**Putative transcriptional regulator, ArsR family (PA14_07110), Pseudomonas aeruginosa [A0A0H2ZLN6]**

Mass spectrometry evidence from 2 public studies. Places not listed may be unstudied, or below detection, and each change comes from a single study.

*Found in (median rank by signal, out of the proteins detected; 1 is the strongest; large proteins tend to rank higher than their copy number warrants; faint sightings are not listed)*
cultured cells | rank 2300 of 4400 (1 study)

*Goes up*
nutrient-replete growth vs 48 h nitrogen starvation — Pseudomonas aeruginosa UCBPP-PA14 cells in MOPS minimal medium — 2.9-fold (n=4)
3 h vs 1 h of growth — Pseudomonas aeruginosa PA14 liquid cultures — 2.1-fold (n=4)